Cricetulus griseus I79_002996 (Nucleolar protein 58)

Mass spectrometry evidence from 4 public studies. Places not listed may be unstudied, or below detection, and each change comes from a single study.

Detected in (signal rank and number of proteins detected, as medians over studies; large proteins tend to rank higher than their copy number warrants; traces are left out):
* CHO-K1GS cells | #1200 of 4700 (1 study)
* CHO-K1 cells | #1400 of 4400 (3 studies, 970 to 1500)

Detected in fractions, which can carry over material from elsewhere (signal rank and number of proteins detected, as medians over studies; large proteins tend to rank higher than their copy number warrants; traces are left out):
* CHO cells, subcellular fractions pooled | #830 of 4600 (1 study)